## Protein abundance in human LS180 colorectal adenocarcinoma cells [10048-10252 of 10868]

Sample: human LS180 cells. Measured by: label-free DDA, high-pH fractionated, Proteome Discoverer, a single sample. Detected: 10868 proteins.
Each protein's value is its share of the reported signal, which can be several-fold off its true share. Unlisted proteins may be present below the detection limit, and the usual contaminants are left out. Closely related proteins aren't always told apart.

10048. von Willebrand factor D and EGF domain-containing protein (VWDE): 0.29 ppm
10049. Zinc finger protein 23 (ZNF23): 0.29 ppm
10050. Neural cell adhesion molecule L1-like protein (CHL1): 0.29 ppm
10051. Beta-chimaerin (CHN2): 0.28 ppm
10052. TNF receptor-associated factor 1 (TRAF1): 0.28 ppm
10053. Protein shisa-4 (SHISA4): 0.28 ppm
10054. Heparan-sulfate 6-O-sulfotransferase 2 (HS6ST2): 0.28 ppm
10055. Forkhead box protein N3 (FOXN3): 0.28 ppm
10056. Methyltransferase-like protein 22 (METTL22): 0.28 ppm
10057. Polyadenylate-binding protein-interacting protein 2B (PAIP2B): 0.28 ppm
10058. Integrator complex subunit 6-like (INTS6L): 0.28 ppm
10059. Protein SFI1 homolog (SFI1): 0.28 ppm
10060. Amyloid beta precursor like protein 1 (APLP1): 0.28 ppm
10061. Solute carrier family 35 member E2B (SLC35E2B): 0.28 ppm
10062. Zinc finger protein 302 (ZNF302): 0.28 ppm
10063. Succinyl-CoA:glutarate CoA-transferase (SUGCT): 0.28 ppm
10064. Protocadherin gamma-B5 (PCDHGB5): 0.28 ppm
10065. Integrin alpha-9 (ITGA9): 0.28 ppm
10066. Protein dispatched homolog 2 (DISP2): 0.28 ppm
10067. Zinc finger protein ZFPM2 (ZFPM2): 0.28 ppm
10068. UBX domain-containing protein 11 (UBXN11): 0.28 ppm
10069. UPF0606 protein KIAA1549 (KIAA1549): 0.28 ppm
10070. Synaptotagmin-11 (SYT11): 0.28 ppm
10071. Zinc finger protein ZIC 2 (ZIC2): 0.27 ppm
10072. Receptor-type tyrosine-protein phosphatase U (PTPRU): 0.27 ppm
10073. Protein Wnt-6 (WNT6): 0.27 ppm
10074. APC membrane recruitment protein 1 (AMER1): 0.27 ppm
10075. Lysophosphatidic acid receptor 1 (LPAR1): 0.27 ppm
10076. Coiled-coil domain-containing protein 80 (CCDC80): 0.27 ppm
10077. Zinc finger protein 70 (ZNF70): 0.27 ppm
10078. DNA-dependent metalloprotease SPRTN (SPRTN): 0.27 ppm
10079. STE20-related kinase adapter protein beta (STRADB): 0.27 ppm
10080. Phospholipase ABHD3 (ABHD3): 0.27 ppm
10081. Zinc finger protein 398 (ZNF398): 0.27 ppm
10082. Ninjurin-1 (NINJ1): 0.27 ppm
10083. G2/M phase-specific E3 ubiquitin-protein ligase (G2E3): 0.27 ppm
10084. Protein phosphatase 1 regulatory subunit 14A (PPP1R14A): 0.27 ppm
10085. Zinc finger protein 699 (ZNF699): 0.27 ppm
10086. THAP domain-containing protein 10 (THAP10): 0.27 ppm
10087. Myomesin-2 (MYOM2): 0.27 ppm
10088. Cancer/testis antigen 2 (CTAG2): 0.27 ppm
10089. C1q-related factor (C1QL1): 0.27 ppm
10090. Dynein light chain Tctex-type protein 2B (DYNLT2B): 0.27 ppm
10091. Transcription factor SOX-21 (SOX21): 0.27 ppm
10092. Dickkopf-related protein 1 (DKK1): 0.27 ppm
10093. Uncharacterized protein C15orf61 (C15orf61): 0.27 ppm
10094. Proto-oncogene tyrosine-protein kinase ROS (ROS1): 0.27 ppm
10095. Ankyrin repeat and EF-hand domain-containing protein 1 (ANKEF1): 0.26 ppm
10096. Proline-rich protein 36 (PRR36): 0.26 ppm
10097. Retinoid-binding protein 7 (RBP7): 0.26 ppm
10098. ATP-dependent DNA helicase PIF1 (PIF1): 0.26 ppm
10099. Alpha-1-antichymotrypsin (SERPINA3): 0.26 ppm
10100. Zinc finger and BTB domain-containing protein 39 (ZBTB39): 0.26 ppm
10101. ADP-ribosyl cyclase/cyclic ADP-ribose hydrolase 2 (BST1): 0.26 ppm
10102. CASP8 and FADD-like apoptosis regulator (CFLAR): 0.26 ppm
10103. Probable imidazolonepropionase (AMDHD1): 0.26 ppm
10104. Armadillo repeat-containing X-linked protein 1 (ARMCX1): 0.26 ppm
10105. Zinc finger protein 112 (ZNF112): 0.26 ppm
10106. PCNA-interacting partner (PARPBP): 0.26 ppm
10107. Zinc finger protein 501 (ZNF501): 0.26 ppm
10108. Cytoplasmic dynein 1 intermediate chain 1 (DYNC1I1): 0.26 ppm
10109. ERC protein 2 (ERC2): 0.26 ppm
10110. 5'-3' DNA helicase ZGRF1 (ZGRF1): 0.25 ppm
10111. U3 small nucleolar RNA-associated protein 14 homolog C (UTP14C): 0.25 ppm
10112. Zinc finger protein 20 (ZNF20): 0.25 ppm
10113. Vang-like protein 2 (VANGL2): 0.25 ppm
10114. LIM and senescent cell antigen-like-containing domain protein 4 (LIMS4): 0.25 ppm
10115. Protein FAM200A (FAM200A): 0.25 ppm
10116. SH3 and multiple ankyrin repeat domains protein 3 (SHANK3): 0.25 ppm
10117. Tubulin polymerization-promoting protein family member 3 (TPPP3): 0.25 ppm
10118. Homeobox protein DLX-5 (DLX5): 0.25 ppm
10119. Urokinase-type plasminogen activator (PLAU): 0.25 ppm
10120. Ubiquitin carboxyl-terminal hydrolase 27 (USP27X): 0.25 ppm
10121. Iroquois-class homeodomain protein IRX-5 (IRX5): 0.25 ppm
10122. Ornithine transcarbamylase, mitochondrial (OTC): 0.25 ppm
10123. Zinc finger protein 585B (ZNF585B): 0.25 ppm
10124. Homeobox protein Hox-B7 (HOXB7): 0.25 ppm
10125. Protocadherin Fat 2 (FAT2): 0.25 ppm
10126. Serine/threonine-protein kinase Nek2 (NEK2): 0.25 ppm
10127. Beta-secretase 1 (BACE1): 0.25 ppm
10128. Transcription factor E2F2 (E2F2): 0.25 ppm
10129. E3 ubiquitin-protein ligase TRIM45 (TRIM45): 0.25 ppm
10130. RNA-binding protein 48 (RBM48): 0.25 ppm
10131. Protein NLRC5 (NLRC5): 0.24 ppm
10132. Glutathione S-transferase theta-2B (GSTT2B): 0.24 ppm
10133. Claudin-23 (CLDN23): 0.24 ppm
10134. DNA-binding protein inhibitor ID-2 (ID2): 0.24 ppm
10135. Gamma-aminobutyric acid receptor-associated protein-like 1 (GABARAPL1): 0.24 ppm
10136. C-C motif chemokine 20 (CCL20): 0.24 ppm
10137. Centromere protein W (CENPW): 0.24 ppm
10138. Zinc finger protein 90 (ZNF90): 0.24 ppm
10139. Talin rod domain-containing protein 1 (TLNRD1): 0.24 ppm
10140. Stonin-1 (STON1): 0.24 ppm
10141. Regulator of G-protein signaling 1 (RGS1): 0.24 ppm
10142. Ceramide synthase 4 (CERS4): 0.24 ppm
10143. Apolipoprotein L3 (APOL3): 0.24 ppm
10144. SHC-transforming protein 4 (SHC4): 0.24 ppm
10145. Homeobox protein Nkx-2.4 (NKX2-4): 0.24 ppm
10146. Protein Wnt-5b (WNT5B): 0.23 ppm
10147. Desmoglein-3 (DSG3): 0.23 ppm
10148. Protein Dok-7 (DOK7): 0.23 ppm
10149. Dapper homolog 1 (DACT1): 0.23 ppm
10150. Zinc finger protein 286A (ZNF286A): 0.23 ppm
10151. Myopalladin (MYPN): 0.23 ppm
10152. Chromodomain Y-like protein 2 (CDYL2): 0.23 ppm
10153. Josephin-2 (JOSD2): 0.23 ppm
10154. Sarcoma antigen 1 (SAGE1): 0.23 ppm
10155. Paraneoplastic antigen Ma2 (PNMA2): 0.23 ppm
10156. F-box/LRR-repeat protein 7 (FBXL7): 0.23 ppm
10157. Zinc finger protein 709 (ZNF709): 0.23 ppm
10158. Filamin A-interacting protein 1-like (FILIP1L): 0.23 ppm
10159. Protein THEMIS2 (THEMIS2): 0.23 ppm
10160. Diacylglycerol lipase-alpha (DAGLA): 0.23 ppm
10161. Zinc finger protein 518B (ZNF518B): 0.23 ppm
10162. RWD domain-containing protein 2A (RWDD2A): 0.23 ppm
10163. Zinc finger protein 506 (ZNF506): 0.23 ppm
10164. CUE domain-containing protein 1 (CUEDC1): 0.23 ppm
10165. Toll-like receptor 5 (TLR5): 0.23 ppm
10166. Zinc finger protein 605 (ZNF605): 0.23 ppm
10167. Immunoglobulin-like and fibronectin type III domain-containing protein 1 (IGFN1): 0.23 ppm
10168. Kallikrein-15 (KLK15): 0.23 ppm
10169. SAM pointed domain-containing Ets transcription factor (SPDEF): 0.23 ppm
10170. ADAMTS-like protein 1 (ADAMTSL1): 0.23 ppm
10171. Coiled-coil domain-containing protein 8 (CCDC8): 0.23 ppm
10172. Centriole, cilia and spindle-associated protein (CCSAP): 0.22 ppm
10173. Protein LTO1 homolog (LTO1): 0.22 ppm
10174. Lysosomal cholesterol signaling protein (GPR155): 0.22 ppm
10175. Vitamin K-dependent protein C (PROC): 0.22 ppm
10176. Storkhead-box protein 1 (STOX1): 0.22 ppm
10177. 1-aminocyclopropane-1-carboxylate synthase-like protein 1 (ACCS): 0.22 ppm
10178. Ankyrin repeat and LEM domain-containing protein 1 (ANKLE1): 0.22 ppm
10179. Krueppel-like factor 12 (KLF12): 0.22 ppm
10180. Palmitoyltransferase ZDHHC4 (ZDHHC4): 0.22 ppm
10181. Zinc finger protein 2 (ZNF2): 0.22 ppm
10182. Neuferricin (CYB5D2): 0.22 ppm
10183. E3 ubiquitin-protein ligase Arkadia (RNF111): 0.22 ppm
10184. F-box only protein 44 (FBXO44): 0.22 ppm
10185. Mitogen-activated protein kinase kinase kinase 15 (MAP3K15): 0.22 ppm
10186. Protransforming growth factor alpha (TGFA): 0.22 ppm
10187. Transcription factor 7-like 1 (TCF7L1): 0.22 ppm
10188. Extended synaptotagmin-3 (ESYT3): 0.22 ppm
10189. Zinc finger protein 324B (ZNF324B): 0.22 ppm
10190. Centriolar and ciliogenesis-associated protein HYLS1 (HYLS1): 0.21 ppm
10191. Adhesion G-protein coupled receptor V1 (ADGRV1): 0.21 ppm
10192. DnaJ homolog subfamily C member 24 (DNAJC24): 0.21 ppm
10193. Diphosphoinositol polyphosphate phosphohydrolase 3-beta (NUDT11): 0.21 ppm
10194. Uncharacterized protein C12orf60 (C12orf60): 0.21 ppm
10195. Olfactomedin-like protein 3 (OLFML3): 0.21 ppm
10196. Melanoma antigen preferentially expressed in tumors (PRAME): 0.21 ppm
10197. Zinc finger protein 367 (ZNF367): 0.21 ppm
10198. Adenine nucleotide translocase lysine N-methyltransferase (ANTKMT): 0.21 ppm
10199. Baculoviral IAP repeat-containing protein 3 (BIRC3): 0.21 ppm
10200. Catenin delta-2 (CTNND2): 0.21 ppm
10201. Frizzled-1 (FZD1): 0.21 ppm
10202. Peroxisomal succinyl-coenzyme A thioesterase (ACOT4): 0.21 ppm
10203. Fibroblast growth factor receptor-like 1 (FGFRL1): 0.21 ppm
10204. Sphingomyelin phosphodiesterase 3 (SMPD3): 0.21 ppm
10205. Zinc finger protein 799 (ZNF799): 0.21 ppm
10206. Serine/arginine-rich splicing factor 12 (SRSF12): 0.21 ppm
10207. Brain-specific serine protease 4 (PRSS22): 0.21 ppm
10208. Protoheme IX farnesyltransferase, mitochondrial (COX10): 0.21 ppm
10209. Zinc finger protein 584 (ZNF584): 0.21 ppm
10210. Ankyrin repeat domain-containing protein 33B (ANKRD33B): 0.21 ppm
10211. Sphingosine 1-phosphate receptor 3 (S1PR3): 0.21 ppm
10212. Ras-related protein Rab-26 (RAB26): 0.2 ppm
10213. NXPE family member 3 (NXPE3): 0.2 ppm
10214. Exostosin-1 (EXT1): 0.2 ppm
10215. DNA excision repair protein ERCC-6-like 2 (ERCC6L2): 0.2 ppm
10216. Zinc finger CCCH domain-containing protein 6 (ZC3H6): 0.2 ppm
10217. Proprotein convertase subtilisin/kexin type 5 (PCSK5): 0.2 ppm
10218. Voltage-dependent calcium channel subunit alpha-2/delta-2 (CACNA2D2): 0.2 ppm
10219. Procollagen C-endopeptidase enhancer 2 (PCOLCE2): 0.2 ppm
10220. Latent-transforming growth factor beta-binding protein 3 (LTBP3): 0.2 ppm
10221. Scavenger receptor cysteine-rich domain-containing protein DMBT1 (DMBT1): 0.2 ppm
10222. Epidermal growth factor-like protein 7 (EGFL7): 0.2 ppm
10223. CREB/ATF bZIP transcription factor (CREBZF): 0.2 ppm
10224. Nucleoplasmin-2 (NPM2): 0.2 ppm
10225. von Willebrand factor A domain-containing protein 5B2 (VWA5B2): 0.2 ppm
10226. Calcium/calmodulin-dependent protein kinase II inhibitor 1 (CAMK2N1): 0.2 ppm
10227. Sonic hedgehog protein (SHH): 0.2 ppm
10228. Testis-specific Y-encoded-like protein 5 (TSPYL5): 0.2 ppm
10229. Zinc finger protein 443 (ZNF443): 0.2 ppm
10230. Centrosomal protein 15 (CEP15): 0.2 ppm
10231. Transcription factor Sp8 (SP8): 0.2 ppm
10232. Excitatory amino acid transporter 3 (SLC1A1): 0.2 ppm
10233. Zinc finger protein 341 (ZNF341): 0.2 ppm
10234. Divergent protein kinase domain 1B (DIPK1B): 0.2 ppm
10235. DNA repair protein REV1 (REV1): 0.2 ppm
10236. Uncharacterized protein C2orf15 (C2orf15): 0.2 ppm
10237. Zinc finger protein 417 (ZNF417): 0.2 ppm
10238. Protein jagged-2 (JAG2): 0.2 ppm
10239. Zinc finger protein 41 homolog (ZFP41): 0.2 ppm
10240. Polycystin-1 (PKD1): 0.2 ppm
10241. G-protein coupled receptor 176 (GPR176): 0.2 ppm
10242. Complement factor D (CFD): 0.2 ppm
10243. SAYSvFN domain-containing protein 1 (SAYSD1): 0.2 ppm
10244. Vasorin (VASN): 0.2 ppm
10245. B-cell linker protein (BLNK): 0.19 ppm
10246. Homeobox protein OTX1 (OTX1): 0.19 ppm
10247. Zinc finger protein 667 (ZNF667): 0.19 ppm
10248. Protein CBFA2T1 (RUNX1T1): 0.19 ppm
10249. Rho GTPase-activating protein 25 (ARHGAP25): 0.19 ppm
10250. HIG1 domain family member 2A, mitochondrial (HIGD2A): 0.19 ppm
10251. Ankyrin repeat domain-containing protein 30B (ANKRD30B): 0.19 ppm
10252. Aspartate beta-hydroxylase domain-containing protein 1 (ASPHD1): 0.19 ppm